== Bacillus subtilis yabA Replication initiation control protein YabA [P37542] ==

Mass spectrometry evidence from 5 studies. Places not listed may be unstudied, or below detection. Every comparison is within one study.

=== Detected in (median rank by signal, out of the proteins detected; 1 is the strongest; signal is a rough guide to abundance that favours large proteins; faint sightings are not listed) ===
cultured cells  no. 760 of 1800 (3 studies, 740 to 950)
spores  no. 1100 of 1800 (1 study)

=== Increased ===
3% ethanol (60 min) vs untreated, in stressosome deletion strain [Bacillus subtilis PY79 cells with clean deletion of rsbRA-rsbS and all other stressosome components]: 2x (n=3)
3% ethanol (60 min) vs untreated, in rsbRA/rsbS stop-codon strain [Bacillus subtilis PY79 cells with stop codons in rsbRA and rsbS and deletion of other stressosome components]: 1.7x (n=3)
ymcA deletion vs wild type, late exponential phase [Bacillus subtilis 168 cells grown in LB]: 1.8x (n=4)
ymcA deletion vs (p)ppGpp0 parent, late exponential phase [Bacillus subtilis 168 cells grown in LB]: 1.6x (n=4)

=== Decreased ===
20 h vs 8 h of biofilm growth [pellicle biofilm of Bacillus subtilis NCIB 3610]: 1.6x (n=3)